**Mus musculus Pdpr, Pyruvate dehydrogenase phosphatase regulatory subunit, mitochondrial [Q7TSQ8]**

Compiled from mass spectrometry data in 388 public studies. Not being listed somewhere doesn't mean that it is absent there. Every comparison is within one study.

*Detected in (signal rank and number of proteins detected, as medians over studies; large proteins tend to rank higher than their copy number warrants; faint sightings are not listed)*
* diaphragm [no. 680 of 6100 (1 study)]
* muscle [no. 520 of 3500 (3 studies, 390 to 950)]
* plantaris muscle [no. 160 of 300 (1 study)]
* quadriceps muscle [no. 540 of 3100 (3 studies, 490 to 970)]
* cardiomyocytes [no. 630 of 3900 (2 studies, 560 to 700)]
* rectus femoris muscle [no. 550 of 2700 (1 study)]
* skeletal muscle fibers [no. 460 of 1800 (1 study)]
* skeletal muscle [no. 600 of 3200 (16 studies, middle half 390 to 1100)]
* MIN6 cells [no. 990 of 8300 (1 study)]
* soleus muscle [no. 760 of 4200 (7 studies, 370 to 1000)]
* left atrium [no. 860 of 5300 (2 studies, 470 to 1300)]
* right ventricle [no. 870 of 4900 (3 studies, 440 to 1200)]
* extensor digitorum longus muscle [no. 720 of 3400 (2 studies, 710 to 740)]
* right atrium [no. 1000 of 5500 (2 studies, 480 to 1500)]
* cortical astrocytes [no. 1100 of 6500 (1 study)]
* triceps brachii muscle [no. 640 of 2000 (1 study)]
* thalamus [no. 1400 of 8800 (1 study)]
* heart left ventricle [no. 960 of 4200 (5 studies, 280 to 1200)]
* sperm [no. 990 of 4200 (3 studies, 690 to 1200)]
* gastrocnemius muscle [no. 870 of 3100 (6 studies, 580 to 1000)]
* heart [no. 990 of 3900 (29 studies, middle half 850 to 1400)]
* tibialis anterior muscle [no. 730 of 2000 (3 studies, 640 to 910)]
* left ventricle [no. 1200 of 4800 (5 studies, 460 to 1400)]
* heart infarct border zone [no. 900 of 2900 (1 study)]
* thoracic aorta [no. 1600 of 7900 (1 study)]
* mini-oocytes [no. 1400 of 6000 (1 study)]
* nucleus accumbens [no. 1300 of 5400 (1 study)]
* glomeruli [no. 1800 of 9700 (1 study)]
* muscle-tendon junction [no. 1100 of 3400 (1 study)]
* colon epithelium (Mus musculus with Citrobacter rodentium) [no. 1500 of 6300 (1 study)]
* flexor digitorum brevis muscle [no. 850 of 1700 (1 study)]
* ear dermis [no. 940 of 2000 (1 study)]
* testis [no. 1800 of 6600 (6 studies, 870 to 3000)]
* primary neurons [no. 2100 of 9200 (1 study)]
* late 1-cell embryo [no. 1600 of 5200 (2 studies, 1500 to 1800)]
* late 2-cell embryo [no. 1600 of 5200 (2 studies, 1400 to 1900)]
* cultured hippocampal neurons [no. 1500 of 4400 (1 study)]
* back skin dermis [no. 1000 of 1900 (1 study)]
* spinal cord [no. 1400 of 3400 (4 studies, 700 to 1700)]
* spermatocytes [no. 2000 of 7000 (1 study)]
* colon (Mus musculus with Citrobacter rodentium) [no. 1700 of 4700 (1 study)]
* tendon [no. 1500 of 3600 (1 study)]
* MII oocytes [no. 1800 of 5200 (2 studies, 1600 to 1900)]
* subcutaneous adipose tissue [no. 1900 of 6200 (2 studies, 1200 to 2700)]
* NSC-34 cells [no. 2000 of 6300 (1 study)]
* oocytes [no. 1500 of 3700 (3 studies, 1400 to 1700)]
* forebrain [no. 2300 of 7600 (1 study)]
* skin [no. 1900 of 5400 (2 studies, 1800 to 2100)]
* podocytes [no. 2000 of 5500 (2 studies, 1800 to 2200)]
* colon epithelial cells [no. 2200 of 6800 (3 studies, 1400 to 2300)]
* astrocytes [no. 2200 of 6800 (2 studies, 920 to 3500)]
* hippocampal neurons [no. 2300 of 7300 (2 studies, 2100 to 2600)]
* aortic root [no. 1400 of 2400 (1 study)]
* natural killer cells [no. 1900 of 4600 (1 study)]
* brown adipose tissue [no. 1900 of 4700 (7 studies, 1300 to 3100)]
* midbrain [no. 2000 of 5100 (1 study)]
* brain [no. 2100 of 5700 (34 studies, middle half 1800 to 2400)]
* full-grown oocytes [no. 1800 of 3800 (2 studies, 1300 to 2200)]
* cerebral cortex [no. 2200 of 5800 (10 studies, middle half 1900 to 2600)]
* morula [no. 1900 of 4300 (2 studies, 1600 to 2100)]
* paw skin [no. 2400 of 6900 (2 studies, 2100 to 2700)]
* visceral adipose tissue [no. 2300 of 6300 (2 studies, 1600 to 3000)]
* large intestine [no. 2500 of 7300 (1 study)]
* naive CD4+ T cells [no. 1900 of 4200 (2 studies, 1500 to 2300)]
* cortico-hippocampal neurons [no. 1800 of 3800 (1 study)]
* N9 microglia [no. 2300 of 6300 (1 study)]
* prefrontal cortex [no. 2200 of 5600 (4 studies, 1700 to 2900)]
* dentate gyrus [no. 2100 of 4700 (1 study)]
* brain endothelial cells [no. 2100 of 4900 (4 studies, 1700 to 2200)]
* mesangial cells [no. 1800 of 3500 (1 study)]
* aorta [no. 2100 of 4600 (2 studies, 1800 to 2400)]
* Th17 cells [no. 2400 of 6000 (1 study)]
* stomach [no. 2700 of 7700 (3 studies, 1900 to 3400)]
* hippocampus [no. 2300 of 5100 (24 studies, middle half 2000 to 2700)]
* spermatogonia [no. 2500 of 5900 (2 studies, 2400 to 2500)]
* striatum [no. 2400 of 5700 (7 studies, 1700 to 3100)]
* dorsal root ganglion [no. 2900 of 7900 (3 studies, 1900 to 3200)]
* corpus callosum [no. 2400 of 5100 (2 studies, 2100 to 2700)]
* cortex [no. 2200 of 4200 (1 study)]
* cerebellum [no. 2700 of 6300 (6 studies, 1400 to 4000)]
* hypothalamus [no. 2800 of 6700 (4 studies, 2400 to 3900)]
* fibroblasts [no. 2700 of 6400 (2 studies, 2200 to 3300)]
* spleen [no. 2900 of 7000 (10 studies, middle half 2300 to 3700)]
* Neuro-2a cells [no. 3000 of 7200 (2 studies, 2500 to 3400)]
* frontal cortex [no. 2600 of 5400 (2 studies, 2200 to 3000)]
* ovary [no. 3000 of 6900 (2 studies, 2600 to 3300)]
* Y1 cells [no. 2100 of 3400 (1 study)]
* activated CD4+ T cells [no. 2400 of 4600 (2 studies, 1800 to 3100)]
* C2C12 cells [no. 3000 of 7200 (1 study)]
* gonadal white adipocytes [no. 3200 of 7600 (1 study)]
* preosteoclasts [no. 2700 of 5600 (1 study)]
* CD4+ T cells [no. 3100 of 7200 (4 studies, 2200 to 3500)]
* kidney [no. 2800 of 5800 (18 studies, middle half 2400 to 3100)]
* ML-1 cells [no. 3100 of 7100 (1 study)]
* submandibular gland [no. 2300 of 3900 (1 study)]
* tenocytes [no. 2900 of 6200 (1 study)]
* circle of Willis [no. 2300 of 4000 (1 study)]
* naive CD8+ T cells [no. 2600 of 4700 (2 studies, 2200 to 2900)]
* embryo head [no. 3200 of 7400 (1 study)]
* spleen B cells [no. 2900 of 5900 (2 studies, 2500 to 3200)]
* cortical neurons [no. 2800 of 5500 (6 studies, 1400 to 3900)]
* kidney glomerulus [no. 3500 of 8800 (1 study)]
* lineage-negative bone marrow cells [no. 2400 of 4000 (1 study)]
* muscle stem cells [no. 2900 of 5900 (2 studies, 1600 to 4200)]
* cortical cultures (Mus musculus with Human alphaherpesvirus 1) [no. 2500 of 4100 (1 study)]
* lung fibroblasts [no. 3300 of 7100 (1 study)]
* sublingual gland [no. 2400 of 3900 (1 study)]
* cortical neurons (Mus musculus with West Nile virus) [no. 2700 of 4800 (1 study)]
* glomerular endothelial cells [no. 2500 of 4000 (1 study)]
* kidney tubules [no. 3100 of 6100 (2 studies, 2600 to 3600)]
* spleen T cells [no. 2300 of 3300 (1 study)]
* peritoneal mast cells [no. 2700 of 4700 (1 study)]
* calvarial osteoblasts [no. 2800 of 4800 (1 study)]
* cortical cultures [no. 2600 of 4200 (1 study)]
* lung [no. 3200 of 6300 (13 studies, middle half 2100 to 3400)]
* splenic red pulp macrophages [no. 3200 of 6400 (1 study)]
* round spermatids [no. 3200 of 6100 (2 studies, 3000 to 3300)]
* gonadal adipose tissue [no. 3200 of 6400 (1 study)]
* pancreatic islets [no. 3800 of 8500 (2 studies, 3500 to 4000)]
* lymph node T cells [no. 3400 of 7000 (1 study)]
* intestinal epithelial cells [no. 3500 of 7300 (1 study)]
* hippocampal CA pyramidal cell layer [no. 2500 of 3800 (1 study)]
* colon [no. 3600 of 7500 (5 studies, 1800 to 4300)]
* B cells [no. 3500 of 6800 (2 studies, 2700 to 4200)]
* GT1-7 cells [no. 2600 of 3700 (1 study)]
* activated B cells [no. 3700 of 7800 (2 studies, 2900 to 4600)]
* sciatic nerve [no. 3500 of 6700 (4 studies, 2100 to 3700)]
* Hoxb8-derived macrophages [no. 3100 of 5100 (2 studies, 2800 to 3400)]
* hematopoietic progenitor cells [no. 3500 of 6600 (1 study)]
* Ba/F3 cells [no. 3100 of 4900 (1 study)]
* spinal cord stem cell cultures [no. 3100 of 4900 (1 study)]
* gastric epithelial cells [no. 2900 of 4400 (1 study)]
* bone marrow-derived macrophages [no. 3500 of 6200 (7 studies, 1900 to 4300)]
* nucleus pulposus [no. 2900 of 4300 (1 study)]
* T cells [no. 3600 of 6800 (2 studies, 2900 to 4400)]
* embryonic fibroblasts [no. 3700 of 6900 (8 studies, middle half 2900 to 3900)]
* primary myoblasts [no. 3400 of 6000 (1 study)]
* liver-recruited macrophages [no. 3000 of 4600 (1 study)]
* adipose tissue [no. 3700 of 6500 (1 study)]
* Th2 cells [no. 3900 of 7200 (2 studies, 3600 to 4100)]
* CD8+ T cells [no. 3800 of 6800 (7 studies, 2400 to 5400)]
* macrophages [no. 3400 of 5500 (2 studies, 3300 to 3500)]
* spinal cord macrophages [no. 4200 of 8400 (1 study)]
* thymus [no. 4100 of 7800 (3 studies, 2300 to 4400)]
* small intestine [no. 3700 of 6000 (2 studies, 3100 to 4300)]
* liver [no. 4100 of 7300 (12 studies, middle half 3900 to 4900)]
* peritoneal exudate cells [no. 3300 of 4700 (1 study)]
* bone marrow [no. 4200 of 7600 (2 studies, 4000 to 4500)]
* embryonic stem cells [no. 3600 of 5700 (2 studies, 2400 to 4900)]
* subcutaneous white adipose tissue [no. 3800 of 6100 (3 studies, 3100 to 4000)]
* IMG microglial cells [no. 4300 of 7700 (2 studies, 4000 to 4600)]
* blood myeloid cells [no. 3800 of 6000 (1 study)]
* pancreas [no. 4400 of 7900 (1 study)]
* MH22a cells [no. 3900 of 6300 (1 study)]
* bone marrow inflammatory monocytes [no. 4000 of 6700 (1 study)]
* intestine [no. 4300 of 7800 (2 studies, 4200 to 4500)]
* hepatoma cells [no. 4600 of 8600 (1 study)]
* NIH-3T3 cells [no. 3800 of 5800 (2 studies, 3200 to 4400)]
* microglia [no. 4200 of 6700 (4 studies, 2100 to 4800)]
* peritoneal macrophages [no. 4200 of 6800 (1 study)]
* B16-F10 cells [no. 4500 of 7400 (1 study)]
* distal colon [no. 4100 of 6000 (1 study)]
* retina [no. 4700 of 7500 (2 studies, 4200 to 5100)]
* glomerulus [no. 4600 of 7200 (2 studies, 3900 to 5300)]
* neuroblastoma tumor [no. 4900 of 8200 (2 studies, 3700 to 6100)]
* cytotoxic T cells [no. 4500 of 6600 (1 study)]
* blood progenitor cells [no. 5500 of 8300 (1 study)]
* Hepa 1-6 cells [no. 5400 of 7800 (1 study)]

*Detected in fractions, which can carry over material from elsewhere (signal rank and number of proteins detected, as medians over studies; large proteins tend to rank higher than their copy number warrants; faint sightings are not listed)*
* gastrocnemius muscle, soluble fraction [no. 370 of 4300 (1 study)]
* skeletal muscle, mitochondria [no. 170 of 800 (2 studies, 140 to 190)]
* brown adipose tissue, mitochondria [no. 400 of 4300 (1 study)]
* heart left ventricle, soluble fraction [no. 400 of 3800 (1 study)]
* heart, mitochondria [no. 240 of 1400 (3 studies, 180 to 410)]
* brain and spinal cord, myelin [no. 500 of 4400 (1 study)]
* heart, membranes [no. 830 of 4900 (1 study)]
* bone marrow, membranes [no. 1400 of 8500 (1 study)]
* cerebral cortex, synaptoneurosomes [no. 1600 of 8600 (1 study)]
* brain, membranes [no. 1200 of 4600 (1 study)]
* cerebral cortex, synaptosomes [no. 1300 of 4800 (1 study)]
* hippocampus, synaptosomes [no. 1500 of 5000 (3 studies, 1400 to 2300)]

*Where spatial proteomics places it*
* mitochondrion [cortical neurons, liver, E14TG2a cells]

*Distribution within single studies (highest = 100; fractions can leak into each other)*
* brain 100, kidney 67, liver 23
* lung 100, kidney 90, spleen 34, thymus 32
* 8-cell embryo 100, late 1-cell embryo 100, MII oocytes 91, late 2-cell embryo 90, down to blastocyst 41
* brain 100, kidney 70, liver 39
* skeletal muscle 100, heart 66, brain 23, large intestine 18, down to spleen 8
* dorsal spinal cord 100, paw skin 86, dorsal root ganglion 58, sciatic nerve 42
* fractions of 4T1 cells: blebbisomes 100, motile vesicles 23, 2800 g pellet 11, large extracellular vesicles 5, down to small extracellular vesicles 3

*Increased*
* rapamycin vs no rapamycin, both with anti-IgM + anti-CD40 + IL-4 — primary B cells from mouse lymph nodes, activated in culture — 2.5-fold (n=3)
* 4 weeks vs 1 week of age — brain of C57BL/6J mice — 1.7-fold (n=9)
* Zbed6 knockout vs wild type — C2C12 mouse myoblast cells — 2-fold
* CYLD-deficient vs wild-type, day 3 of reprogramming — mouse embryonic fibroblasts and early iPSC colonies during reprogramming with Yamanaka factors — 1.7-fold (n=3)
* CYLD-deficient vs wild-type, day 4 of reprogramming — mouse embryonic fibroblasts and early iPSC colonies during reprogramming with Yamanaka factors — 1.6-fold (n=3)
* Polrmt knockout vs control — Percoll-purified mitochondria from hearts of mice — 1.8-fold (n=9)
* 4 weeks vs 1 week of age — kidney of C57BL/6J mice — 1.8-fold (n=10)
* liver-specific Lonp1 knockout vs wild type — liver of mice — 4.3-fold (n=3)
* hepatocyte-specific Atg7 knockout vs control — cytoplasmic fraction of livers from 3-month-old C57BL/6 mice — 6.3-fold
* hepatocyte Atg7 knockout with p62 S351A vs control — cytoplasmic fraction of livers from 3-month-old C57BL/6 mice — 4.7-fold
* 32 °C vs 37 °C, both in 350 mOsm/l medium — quiescent primary lung fibroblasts from mice, grown to confluence in culture — 1.3-fold (n=2)
* zygotene vs leptotene spermatocytes — sorted male germ cells from mouse testis — 1.5-fold (n=3)

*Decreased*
* LPS + IL-4 stimulation vs naive — primary B cells from mouse lymph nodes, activated in culture — 2.7-fold (n=3)
* activated vs naive — primary B cells from mouse lymph nodes — 2.4-fold (n=3)
* LPS and IL-4 (24 h) vs naive — CD19+ B cells sorted from lymph nodes of adult C57BL/6 mice — 2.2-fold (n=3)
* TLR9 ligand added vs none, in wild-type B cells stimulated with anti-IgM and anti-CD40 — splenic CD23+ B cells from mice, purified and stimulated in vitro — 1.8-fold (n=4)
* TLR9 ligand added vs none, in Rock1 knockout B cells stimulated with anti-IgM and anti-CD40 — splenic CD23+ B cells from mice, purified and stimulated in vitro — 1.7-fold (n=4)
* anti-CD40 + IL-4 (40 h) vs naive — B cells purified from lymph nodes of adult C57BL/6 mice — 3.1-fold (n=3)
* anti-IgM (40 h) vs naive — B cells purified from lymph nodes of adult C57BL/6 mice — 2.3-fold (n=3)
* anti-IgM + anti-CD40 (40 h) vs naive — B cells purified from lymph nodes of adult C57BL/6 mice — 3.2-fold (n=3)
* anti-IgM + anti-CD40 + IL-4 (40 h) vs naive — B cells purified from lymph nodes of adult C57BL/6 mice — 3-fold (n=3)
* anti-IgM + IL-4 (40 h) vs naive — B cells purified from lymph nodes of adult C57BL/6 mice — 2.8-fold (n=3)
* sorafenib vs DMSO — C2C12 mouse myotubes — 2.1-fold (n=3)
* CD3/CD28 stimulation for 48 h vs not stimulated, Foxk1 knockout — CD8+ T cells from wild-type mice — 1.7-fold (n=4)
* wild-type C. rodentium-attached cells (6 dpi) vs uninfected — EpCAM+ colonic epithelial cells sorted from distal colon of C57BL/6 mice — 1.4-fold (n=3)
* Rbm20 P635L knock-in vs wild type — NP-40 soluble fraction of left ventricles of 14-17 week old mice — 1.4-fold (n=6)
* Rbm20 R636Q knock-in vs wild type — NP-40 soluble fraction of left ventricles of 14-17 week old mice — 1.4-fold (n=6)
* LPS (24 h) vs untreated, in wild type cells — immortalized adult-derived mouse microglial (IMG) cells — 1.6-fold (n=3)
* LPS (24 h) vs untreated, in Kdm5b knockout cells — immortalized adult-derived mouse microglial (IMG) cells — 1.5-fold (n=3)
* high-fat diet-induced obesity vs chow-fed control — inguinal white adipose tissue of adult male C57BL/6J mice — 1.5-fold (n=5)
* p62 T352A knock-in vs p62 wild type, both with hepatocyte Atg7 knockout — cytoplasmic fraction of livers from 3-month-old C57BL/6 mice — 4.1-fold
* Pkp2 conditional knockout vs control — right ventricle of mice — 1.6-fold (n=5)
* high-fat diet, L-NAME and chronic hypoxia vs standard chow diet — right ventricle of adult mice — 1.5-fold (n=4)

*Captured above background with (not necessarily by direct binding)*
* SSBP1 antibody vs PABPC1 antibody — antibody-guided proximity-labeling pull-downs from mouse RAW264.7 macrophage cells — 2.8-fold (n=3)
* wild-type Cplx4 peptide pull-down vs SNARE-binding-deficient mutant Cplx4 peptide pull-down — Cplx4 peptide affinity purifications from detergent extracts of adult mouse retina — 2.5-fold (n=6, technical repeats)

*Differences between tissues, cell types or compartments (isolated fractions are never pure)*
* dorsal spinal cord vs dorsal root ganglia — Mus musculus — 1.7-fold higher (n=6)
* heart vs brown adipose tissue — Mus musculus mitochondria — 3.4-fold lower (n=5)
* heart vs skeletal muscle mitochondria, fed — Mus musculus mitochondria — 10-fold lower (n=5)
* kidney vs brain — Mus musculus — 1.5-fold lower (n=2)
* liver vs brain — Mus musculus — 4.4-fold lower (n=2)
* liver vs brain — Mus musculus — 2.6-fold lower (n=2)
* mesangial cells vs endothelial cells — Mus musculus — 1.6-fold higher (n=5)
* pDC vs cDC1 — Mus musculus — 2.1-fold higher (n=4)
* right atrium vs right ventricle — heart tissue of mice — 1.6-fold lower (n=3)